Title: Proteins in antennal flagella of honeybee (Apis mellifera) workers of allogrooming age that do not groom nestmates

Antennal flagella were cut from adult honeybee workers that had never been seen grooming nestmates. These bees were collected from observation hives and matched in age to workers that did groom others. Each sample pooled the antennae of several bees. Antennae carry the olfactory sensilla, whose lymph holds soluble odorant-binding and chemosensory proteins that carry odour molecules to receptors on the sensory neurons.

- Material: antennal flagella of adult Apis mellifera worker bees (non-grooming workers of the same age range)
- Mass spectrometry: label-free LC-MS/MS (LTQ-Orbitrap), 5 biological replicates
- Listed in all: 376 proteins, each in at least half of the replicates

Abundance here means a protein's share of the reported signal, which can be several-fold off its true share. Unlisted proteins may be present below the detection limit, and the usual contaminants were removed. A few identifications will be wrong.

APD-3-like protein (APD-3): 18%; Major royal jelly protein 1 (Mrjp1): 3.4%; Uncharacterized protein (Arp1): 3.1%; Superoxide dismutase (Sod1): 2.8%; CRAL-TRIO domain-containing protein (A0A088AC27): 2.8%; Uncharacterized protein (A0A088AHG5): 2.8%; Odorant binding protein ASP2 (Obp2): 2.4%; Arginine kinase (ARGK): 2.3%; Uncharacterized protein (A0A088AS56): 2%; ATP synthase subunit beta (Atp5b): 2%; Uncharacterized protein (A0A088ABV3): 1.4%; Thioredoxin domain-containing protein (Tpx-1): 1.4%; Carboxylic ester hydrolase (LOC409173): 1.4%.
ATP synthase subunit alpha (Atp5a1): 1.4%; Protein disulfide-isomerase (A0A088A7L2): 1.3%; Tubulin beta chain (LOC408782): 1.2%; Uncharacterized protein (A0A087ZQ27): 1.2%; Structural cuticle protein (CPR14): 1.2%; Uncharacterized protein (LOC409384): 1%; Fatty acid binding protein (FABP): 1%; Chemosensory protein 1 (CSP1): 0.99%; Uncharacterized protein (A0A088ACF4): 0.95%; Uncharacterized protein (LOC409002): 0.9%; Fructose-bisphosphate aldolase (A0A087ZPQ8): 0.88%; FAD-binding PCMH-type domain-containing protein (A0A087ZYD0): 0.88%; Aldedh domain-containing protein (Aldh): 0.85%.
Gln-synt_C domain-containing protein (GlnS): 0.84%; Malate dehydrogenase (LOC408950): 0.83%; Tubulin alpha chain (LOC408388): 0.81%; Heat shock protein 90 (C1JYH6): 0.8%; Maxi-like antifreeze protein (A0A088A676): 0.79%; Cytochrome b5 heme-binding domain-containing protein (LOC726860): 0.73%; CHK domain-containing protein (LOC408421): 0.73%; Uncharacterized protein (Apd-2): 0.73%; Uncharacterized protein (porin): 0.72%; Calreticulin (Crc): 0.71%; Aldo_ket_red domain-containing protein (LOC551968): 0.69%; Thioredoxin domain-containing protein (Tpx-4): 0.6%; Aldo_ket_red domain-containing protein (A0A088AGI5): 0.56%.
Apolipophorin-III-like protein (A4): 0.55%; Uncharacterized protein (A0A087ZUS8): 0.54%; Uncharacterized protein (Echs1): 0.54%; Vitellogenin (Vg): 0.53%; Major royal jelly protein 2 (Mrjp2): 0.52%; Vacuolar proton pump subunit B (LOC551721): 0.52%; Sodium/potassium-transporting ATPase subunit alpha (A0A087ZTA6): 0.49%; FERM domain-containing protein (A0A088A9A9): 0.49%; Glutathione peroxidase (Gtpx-1): 0.48%; Glyceraldehyde-3-phosphate dehydrogenase (Gapdh): 0.48%; Uncharacterized protein (A0A088A4T4): 0.47%; Obp21: 0.46%; Annexin (LOC409533): 0.46%.
Uncharacterized protein (LOC551093): 0.43%; Triosephosphate isomerase (Tpi): 0.43%; Uncharacterized protein (A0A088AQ33): 0.41%; Uncharacterized protein (LOC551291): 0.41%; Uncharacterized protein (RpLP1): 0.4%; Uncharacterized protein (GstD1): 0.4%; Peptidyl-prolyl cis-trans isomerase (LOC409890): 0.4%; Uncharacterized protein (A0A087ZZ55): 0.39%; Vitellogenin domain-containing protein (A0A088ALL6): 0.38%; Transferrin (trf): 0.38%; Ubiquitin-like domain-containing protein (RpL40): 0.37%; Catalase (Q8I9W0): 0.37%; Farnesoic acid O-methyltransferase (FAMet): 0.35%.
Uncharacterized protein (A0A088AD32): 0.35%; Uncharacterized protein (A0A088AUD4): 0.34%; Phosphoglycerate mutase (A0A088A4K0): 0.33%; Enolase (A0A088AST9): 0.33%; Uncharacterized protein (LOC552531): 0.32%; ADF-H domain-containing protein (LOC725718): 0.31%; Carboxylic ester hydrolase (est): 0.3%; Uncharacterized protein (LOC552190): 0.29%; Glyco_18 domain-containing protein (A0A088AMK2): 0.29%; Uncharacterized protein (LOC551859): 0.28%; Profilin (PRF): 0.27%; Uncharacterized protein (vib): 0.26%; Transket_pyr domain-containing protein (LOC550804): 0.26%.
Carboxylic ester hydrolase (LOC409171): 0.26%; Uncharacterized protein (A0A087ZPU0): 0.26%; Uncharacterized protein (A0A087ZXQ3): 0.25%; Uncharacterized protein (LOC409367): 0.25%; Malate dehydrogenase (LOC411014): 0.25%; Protein disulfide-isomerase (ERp60): 0.24%; ATP synthase subunit d, mitochondrial (ATPsyn-d): 0.24%; Major royal jelly protein 3 (Mrjp3): 0.23%; CHK domain-containing protein (LOC725439): 0.22%; Uncharacterized protein (A0A088AUQ2): 0.22%; Elongation factor 1-alpha (EF1a-F2): 0.22%; Actin, clone 205 (LOC551176): 0.21%; Uncharacterized protein (CPR24): 0.21%.
ML domain-containing protein (LOC551922): 0.2%; Uncharacterized protein (LOC724721): 0.19%; Uncharacterized protein (RpLP2): 0.19%; Uncharacterized protein (Hsc70-5): 0.18%; Pyruvate kinase (A0A088A5I8): 0.18%; Uncharacterized protein (A0A088A4K9): 0.18%; Epoxide hydrolase (LOC406152): 0.18%; Superoxide dismutase (Sod2): 0.18%; Thioredoxin reductase (Trxr-1): 0.17%; Uncharacterized protein (ATPsyn-Cf6): 0.17%; 14_3_3 domain-containing protein (14-3-3epsilon): 0.17%; Uncharacterized protein (LOC413762): 0.17%; Uncharacterized protein (LOC726362): 0.16%.
ADP/ATP translocase (Ant): 0.16%; Proteasome subunit alpha type (Prosalpha5): 0.14%; Uncharacterized protein (A0A088ANF1): 0.14%; Prohibitin (LOC408412): 0.14%; Peptidase A1 domain-containing protein (cathD): 0.14%; Uncharacterized protein (A0A088AH15): 0.14%; ATP-synt_DE_N domain-containing protein (Atp5d): 0.13%; Hexamerin 70a (Hex70a): 0.13%; DJ-1_PfpI domain-containing protein (A0A088ARC7): 0.13%; SHSP domain-containing protein (LOC408875): 0.13%; Spectrin beta chain (beta-Spec): 0.12%; Uncharacterized protein (A0A088AJX2): 0.12%; Aconitate hydratase, mitochondrial (LOC408446): 0.12%.
Antennal-specific protein 3c (ASP3c): 0.11%; CRAL-TRIO domain-containing protein (A0A088AC26): 0.11%; Pyruvate dehydrogenase E1 component subunit beta (A0A088AUU5): 0.11%; Uncharacterized protein (Hsc70cb): 0.11%; Uncharacterized protein (TER94): 0.11%; Multifunctional fusion protein (LOC551113): 0.11%; HATPase_c domain-containing protein (LOC412150): 0.1%; Histone H2B (A0A088A0N5): 0.1%; Carboxylic ester hydrolase (LOC408395): 0.1%; Cytochrome c (cytC): 0.1%; Uncharacterized protein (LOC408291): 0.1%; V-type proton ATPase subunit G (Vha13): 0.096%; FERM domain-containing protein (A0A087ZZ33): 0.092%.
Uncharacterized protein (LOC410022): 0.091%; Myb_DNA-bind_5 domain-containing protein (A0A088AJT3): 0.089%; Aldo_ket_red domain-containing protein (LOC412163): 0.088%; Transaldolase (A0A087ZPV0): 0.085%; Uncharacterized protein (LOC413043): 0.082%; Uncharacterized protein (A0A088A5I7): 0.08%; PROTEASOME_ALPHA_1 domain-containing protein (A0A087ZMT8): 0.079%; Uncharacterized protein (LOC552722): 0.079%; Aminotran_1_2 domain-containing protein (LOC409196): 0.077%; PKS_ER domain-containing protein (LOC409207): 0.077%; Odorant binding protein ASP4 (Q8WRW6): 0.075%; Uncharacterized protein (Cox5b): 0.074%; Uncharacterized protein (Cox5a): 0.073%.
ANK_REP_REGION domain-containing protein (LOC551350): 0.073%; Uncharacterized protein (LOC408516): 0.071%; SWIB domain-containing protein (LOC408520): 0.071%; Uncharacterized protein (A0A088ALR1): 0.069%; SPARC_Ca_bdg domain-containing protein (BM-40-SPARC): 0.069%; Peroxiredoxin (Prx5): 0.069%; ACB domain-containing protein (LOC411272): 0.068%; Major royal jelly protein 7 (Mrjp7): 0.067%; Uncharacterized protein (A0A088APK0): 0.066%; Uncharacterized protein (LOC410071): 0.065%; Phosphoglycerate kinase (Pgk): 0.065%; Acyl carrier protein (A0A088AVR3): 0.063%; Citrate synthase (LOC410059): 0.062%.
Uncharacterized protein (LOC551211): 0.062%; SHSP domain-containing protein (LOC724274): 0.061%; Uncharacterized protein (LOC725274): 0.06%; Elongation factor Tu (LOC408328): 0.06%; Adenylate kinase (Adk2): 0.06%; EF-hand domain-containing protein (LOC552747): 0.059%; Uncharacterized protein (LOC724531): 0.059%; Uncharacterized protein (Ef1beta): 0.058%; Succinate dehydrogenase [ubiquinone] flavoprotein subunit, mitochondrial (SdhA): 0.056%; Aminopeptidase (Psa): 0.056%; Uncharacterized protein (A0A088ALX0): 0.055%; Histone H2A (LOC725450): 0.055%; Thioredoxin peroxidase (Tpx-3): 0.054%.
Nucleoside diphosphate kinase (A0A088ATV8): 0.054%; M20_dimer domain-containing protein (LOC412393): 0.053%; Uncharacterized protein (LOC552459): 0.053%; Rab GDP dissociation inhibitor (Gdi): 0.052%; PDZ domain-containing protein (LOC413207): 0.051%; Nucleoplasmin domain-containing protein (A0A088A7S0): 0.051%; Cytochrome P450 (CYP6AQ1): 0.051%; Uncharacterized protein (A0A088AP89): 0.049%; Uncharacterized protein (A0A087ZS91): 0.049%; Uncharacterized protein (A0A088A6G6): 0.049%; AcetylCoA_hyd_C domain-containing protein (A0A088ADC5): 0.048%; Uncharacterized protein (A0A088AGJ9): 0.048%; WD_REPEATS_REGION domain-containing protein (Rack1): 0.048%.
Uncharacterized protein (Vha26): 0.047%; Pyruvate carboxylase (LOC412876): 0.046%; Uncharacterized protein (A0A088AT41): 0.044%; Isocitrate dehydrogenase (A0A088A1Z9): 0.044%; ETF domain-containing protein (LOC551710): 0.044%; Superoxide dismutase (A0A1B1JID1): 0.044%; Pyruvate dehydrogenase E1 component subunit alpha (LOC551103): 0.044%; CYTOSOL_AP domain-containing protein (A0A088ADG9): 0.044%; Uncharacterized protein (A0A088AH97): 0.043%; V-type proton ATPase subunit F (LOC552476): 0.043%; NADPH--cytochrome P450 reductase (A0A088AJJ2): 0.042%; Aspartate aminotransferase (A0A088ASL4): 0.042%; Uncharacterized protein (A0A088ACD4): 0.042%.
40S ribosomal protein SA (RpSA): 0.042%; Uncharacterized protein (CPR27): 0.042%; Uncharacterized protein (A0A088A6Z4): 0.041%; Uncharacterized protein (A0A087ZNG2): 0.041%; Small ubiquitin-related modifier (LOC409308): 0.041%; Uncharacterized protein (LOC412526): 0.041%; 40S ribosomal protein S12 (A0A088AI57): 0.039%; Aspartate aminotransferase (Got2): 0.038%; Uncharacterized protein (Snap): 0.038%; EF-hand domain-containing protein (Manf): 0.038%; PHB domain-containing protein (LOC551944): 0.038%; 4a-hydroxytetrahydrobiopterin dehydratase (PCD): 0.038%; Uncharacterized protein (LOC552671): 0.038%.
Glutathione S-transferase S1 (GstS1): 0.037%; Glutathione peroxidase (Gtpx2): 0.037%; AMP-binding domain-containing protein (bgm): 0.036%; Uncharacterized protein (A0A087ZWQ4): 0.035%; Transket_pyr domain-containing protein (A0A088AHH8): 0.035%; TPR_REGION domain-containing protein (A0A087ZYR8): 0.035%; Uncharacterized protein (Pros26): 0.034%; Q1W636: 0.034%; Uncharacterized protein (A0A088AN57): 0.034%; RRM domain-containing protein (A0A088A1R1): 0.033%; Obp17: 0.033%; Major royal jelly protein 4 (Mrjp4): 0.032%; Lactoylglutathione lyase (A0A088ALN9): 0.032%.
Tr-type G domain-containing protein (LOC409167): 0.032%; Uncharacterized protein (Cox6a1): 0.032%; Uncharacterized protein (LOC552675): 0.032%; Proteasome subunit beta (LOC411520): 0.031%; Amidohydro-rel domain-containing protein (A0A088ALH3): 0.031%; Uncharacterized protein (LOC411989): 0.031%; Galectin (galectin1): 0.031%; Histone H4 (P91849): 0.031%; HIT domain-containing protein (A0A088AA27): 0.03%; Uncharacterized protein (LOC725089): 0.029%; WD_REPEATS_REGION domain-containing protein (LOC410497): 0.029%; Proteasome subunit alpha type (Prosalpha7): 0.029%; Cytochrome c oxidase subunit (Cox6b1): 0.029%.
UTP--glucose-1-phosphate uridylyltransferase (UGP): 0.029%; Glutaredoxin domain-containing protein (LOC551916): 0.027%; Peptidylprolyl isomerase (FK506-bp2): 0.027%; Uncharacterized protein (A0A088AUD3): 0.027%; Glucose-6-phosphate isomerase (LOC551154): 0.027%; Odorant binding protein ASP6 (Q8WRW3): 0.026%; Uncharacterized protein (A0A087ZT74): 0.026%; Cytochrome b5 heme-binding domain-containing protein (LOC413164): 0.025%; Uncharacterized protein (A0A088AKA7): 0.025%; cAMP-dependent protein kinase type II regulatory chain (pkar2): 0.025%; Major royal jelly protein 5 (Mrjp5): 0.024%; TCTP domain-containing protein (Tctp): 0.024%; ELFV_dehydrog domain-containing protein (Gdh): 0.023%.
Uncharacterized protein (IGFn3-7): 0.023%; AAA domain-containing protein (Tbp-1): 0.023%; Uncharacterized protein (LOC551775): 0.023%; Uncharacterized protein (LOC552027): 0.023%; Dihydrolipoyl dehydrogenase (LOC551039): 0.023%; Obp11: 0.022%; Uncharacterized protein (LOC408904): 0.022%; Uncharacterized protein (Pgm1): 0.022%; UBA_e1_C domain-containing protein (Uba1): 0.022%; Uncharacterized protein (A0A087ZNY8): 0.022%; Malic enzyme (A0A088ATR6): 0.021%; Cytochrome b-c1 complex subunit 7 (LOC551757): 0.021%; Sacchrp_dh_NADP domain-containing protein (A0A088AL97): 0.021%.
Uncharacterized protein (scf): 0.021%; Aldolase_II domain-containing protein (LOC409713): 0.021%; zf-Tim10_DDP domain-containing protein (Tim8): 0.02%; TPR_REGION domain-containing protein (A0A087ZRM3): 0.02%; V-ATPase_H_C domain-containing protein (VhaSFD): 0.02%; Uncharacterized protein (Ndufs8): 0.019%; Isocitrate dehydrogenase (LOC409292): 0.019%; Uncharacterized protein (LOC724341): 0.019%; Peptidyl-prolyl cis-trans isomerase (A0A088A5R9): 0.019%; Dihydrolipoamide acetyltransferase component of pyruvate dehydrogenase complex (LOC551631): 0.018%; Venom serine carboxypeptidase (C9WMM5): 0.018%; OBP19 (Q1W635): 0.018%; Phosphate carrier (LOC413517): 0.018%.
Uncharacterized protein (fax): 0.017%; Uncharacterized protein (A0A088ARD8): 0.017%; Uncharacterized protein (Atp5i): 0.017%; V-type proton ATPase subunit (VhaAC39): 0.017%; NAC-A/B domain-containing protein (LOC551157): 0.017%; Uncharacterized protein (RpL9): 0.017%; Proteasome subunit alpha type (LOC410095): 0.016%; Peptidylprolyl isomerase (FKBP59): 0.016%; Uncharacterized protein (Droj2): 0.015%; Uncharacterized protein (Cct5): 0.015%; Uncharacterized protein (A0A088A955): 0.015%; Uncharacterized protein (LOC724583): 0.015%; STI1 domain-containing protein (A0A087ZRM4): 0.014%.
Proteasome subunit alpha type (Pros25): 0.014%; WD_REPEATS_REGION domain-containing protein (flr): 0.014%; Lactamase_B domain-containing protein (A0A087ZZF5): 0.014%; Uncharacterized protein (A0A087ZZH7): 0.014%; Uncharacterized protein (A0A088AIQ0): 0.014%; Dolichyl-diphosphooligosaccharide--protein glycosyltransferase 48 kDa subunit (LOC552051): 0.013%; GrpE protein homolog (A0A088AGJ6): 0.013%; Annexin (LOC409068): 0.013%; Uncharacterized protein (cib): 0.013%; Flavokinase domain-containing protein (LOC552134): 0.013%; Uncharacterized protein (A0A088ARF9): 0.013%; Uncharacterized protein (baf): 0.013%; Uncharacterized protein (LOC408722): 0.013%.
Uncharacterized protein (A0A088AG38): 0.012%; Uncharacterized protein (A0A088A6Q9): 0.012%; Prophenoloxidase (PPO): 0.012%; Rab proteins geranylgeranyltransferase component A (A0A087ZUJ9): 0.012%; Vitellogenin (A0A088ADL8): 0.012%; Uncharacterized protein (CYP6BE1): 0.012%; Lyase_1 domain-containing protein (A0A088AHQ9): 0.011%; Uncharacterized protein (A0A087ZXX3): 0.011%; Uncharacterized protein (A0A088AN32): 0.011%; Uncharacterized protein (Y-x1): 0.011%; Laccase 2 (lac2): 0.01%; Uncharacterized protein (eEF1delta): 0.01%; Cytochrome b-c1 complex subunit Rieske, mitochondrial (A0A088AI48): 0.01%.
Uncharacterized protein (LOC409809): 0.01%; Uncharacterized protein (A0A087ZMW3): 0.01%; Uncharacterized protein (A0A088A7V7): 0.01%; CS domain-containing protein (A0A088ARS8): 0.01%; Uncharacterized protein (LOC552773): 0.0099%; Lipoyl-binding domain-containing protein (LOC409155): 0.0096%; Adenylyl cyclase-associated protein (LOC410158): 0.0093%; Obp16: 0.0092%; Uncharacterized protein (Ndufv2): 0.0092%; Uncharacterized protein (LOC410165): 0.0092%; MPN domain-containing protein (Rpn11): 0.0091%; SHSP domain-containing protein (LOC724405): 0.009%; Uncharacterized protein (A0A087ZSC2): 0.0085%.
Uncharacterized protein (A0A087ZWN6): 0.0085%; Uncharacterized protein (A0A088A448): 0.0085%; Uncharacterized protein (LOC724779): 0.0084%; 60S acidic ribosomal protein P0 (RpLP0): 0.0083%; PHB domain-containing protein (A0A087ZYC8): 0.008%; Uncharacterized protein (Cryl1): 0.0079%; Uncharacterized protein (LOC726995): 0.0077%; Uncharacterized protein (CPR23): 0.0076%; Uncharacterized protein (A0A088A4P9): 0.0075%; Annexin (A0A087ZR92): 0.0073%; Uncharacterized protein (A0A088A173): 0.0073%; CRAL-TRIO domain-containing protein (A0A088A1C5): 0.007%; Uncharacterized protein (LOC551533): 0.0068%.
Cytochrome P450 monooxygenase (CYP6AS5): 0.0068%; Uncharacterized protein (Rab11): 0.0064%; Uncharacterized protein (A0A088A395): 0.0064%; SUI1 domain-containing protein (A0A087ZV66): 0.0062%; HMA domain-containing protein (LOC725138): 0.0062%; Macro domain-containing protein (LOC408589): 0.0056%; F-actin-capping protein subunit alpha (LOC552486): 0.0056%; BSD domain-containing protein (A0A088ALI7): 0.0056%; Uncharacterized protein (ebony): 0.0055%; Uncharacterized protein (LOC412460): 0.0054%; Clathrin heavy chain (LOC550716): 0.0053%; Uncharacterized protein (GST-mic1): 0.0052%; Uncharacterized protein (LOC411378): 0.0052%.
Uncharacterized protein (LOC410054): 0.0048%; Glucosylceramidase (LOC409708): 0.0047%; 2-oxoacid_dh domain-containing protein (A0A088A189): 0.0046%; Uncharacterized protein (Clic): 0.0045%; Delta-1-pyrroline-5-carboxylate synthase (LOC412948): 0.0045%; Uncharacterized protein (A0A087ZY69): 0.0045%; Uncharacterized protein (LOC410325): 0.0045%; Glutaredoxin domain-containing protein (Grx1): 0.0045%; Beta-hexosaminidase (A0A087ZUU5): 0.0044%; Uncharacterized protein (A0A088A8I0): 0.0043%; Uncharacterized protein (Mlc-c): 0.0041%; Uncharacterized protein (LOC551436): 0.0039%; Uncharacterized protein (Dctn2): 0.0035%.
Transgelin (Mp20): 0.0034%; V-type proton ATPase subunit C (A0A088A5Z4): 0.0032%; Uncharacterized protein (A0A088A3W2): 0.0031%; Dolichyl-diphosphooligosaccharide--protein glycosyltransferase subunit 1 (A0A087ZUX6): 0.0023%; Uncharacterized protein (LOC726088): 0.0023%; T-complex protein 1 subunit gamma (Cctgamma): 0.0021%; GGACT domain-containing protein (A0A088AA33): 0.0019%; Uncharacterized protein (LOC552424): 0.0017%; T-complex protein 1 subunit alpha (LOC409134): 0.0016%; Aldedh domain-containing protein (A0A087ZP97): 0.0015%; Collagen IV NC1 domain-containing protein (LOC408551): 0.0011%; Phospholipase A2 (pla2): 0.00086%.

An antennal-specific protein, APD-3, far exceeds everything else. The odorant-binding protein ASP2 (Obp2) and chemosensory protein 1 also rank high, as expected for an olfactory organ, next to energy-metabolism enzymes such as arginine kinase and ATP synthase; odorant-binding protein Obp21 is present at lower levels. Major royal jelly proteins 1 and 2, best known as secretions of nurse-bee head glands, and the haemolymph proteins vitellogenin and apolipophorin-III are also detected.